# Zea mays LOC100194053 Thylakoid lumenal protein TL20.3 chloroplastic

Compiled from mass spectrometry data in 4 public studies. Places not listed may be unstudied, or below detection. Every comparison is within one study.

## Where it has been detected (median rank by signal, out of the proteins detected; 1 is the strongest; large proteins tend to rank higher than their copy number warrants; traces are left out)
* leaf (Zea mays with Bipolaris maydis)	no. 360 of 680 (1 study)
* leaf	no. 670 of 1500 (2 studies, 560 to 790)

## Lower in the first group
* low nitrogen (10% N) vs high nitrogen (100% N) — leaves of popcorn inbred line P2 (high nitrogen use efficiency) at V6 stage — 2.2x (n=3)
* PEG osmotic stress vs control in tolerant line — leaves of popcorn maize seedlings of the osmotic-tolerant inbred line 1824-2 — 1.7x (n=3)
* PEG osmotic stress vs control in sensitive line — leaves of popcorn maize seedlings of the osmotic-sensitive inbred line 1877-3 — 5.6x (n=3)